Saccharomyces cerevisiae GPI-anchor transamidase (GPI8)

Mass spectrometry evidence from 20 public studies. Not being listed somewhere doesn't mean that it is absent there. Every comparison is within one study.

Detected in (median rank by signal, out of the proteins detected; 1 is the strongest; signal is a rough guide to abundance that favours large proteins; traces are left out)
- cultured cells — #1500 of 3700 (14 studies, middle half 1100 to 2200)

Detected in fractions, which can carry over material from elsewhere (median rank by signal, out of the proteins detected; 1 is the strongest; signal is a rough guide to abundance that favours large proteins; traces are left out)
- cultured cells, vacuolar membrane — #650 of 2600 (1 study)
- cultured cells, 6,000 g pellet — #910 of 4000 (1 study)

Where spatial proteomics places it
- endoplasmic reticulum — yeast cells

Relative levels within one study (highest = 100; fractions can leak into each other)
- fractions of cultured cells: ER membranes, Rtn1 immunoisolation 100, carbonate-washed membranes 18, crude membranes 6, whole 2
- fractions of cultured cells: 6,000 g pellet 100, 3,000 g pellet 76, 1,000 g pellet 65, 12,000 g pellet 40, down to 24,000 g pellet 6

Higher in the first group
- formaldehyde cross-linked total lysate (low-speed clarified) of Saccharomyces cerevisiae cells expressing Myc-tagged Tpk3 | heat stress (39 C) vs unstressed | 1.7-fold (n=3)
- high-speed sedimentation fractions of cross-linked lysate of Saccharomyces cerevisiae cells expressing Myc-tagged Tpk3 | heat stress (39 C) vs unstressed, supernatant fraction | 2.1-fold (n=3)

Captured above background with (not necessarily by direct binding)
- anti-FLAG pull-downs from Saccharomyces cerevisiae cells | FLAG-tagged Jlp2 pull-down vs HA-tagged Jlp2 control | quantified only in Jlp2-FLAG (n=4)